## Riboflavin kinase (PF3D7_1359100) in Plasmodium falciparum

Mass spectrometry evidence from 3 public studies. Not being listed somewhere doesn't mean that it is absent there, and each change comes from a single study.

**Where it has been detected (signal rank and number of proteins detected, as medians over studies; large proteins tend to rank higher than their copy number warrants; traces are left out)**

- cultured cells: no. 1500 of 4100 (1 study)
- gametocytes: no. 1800 of 4700 (1 study)
- stage V gametocytes: no. 1500 of 2300 (1 study)
- asexual blood stage (Plasmodium falciparum with Homo sapiens): no. 3200 of 5900 (1 study)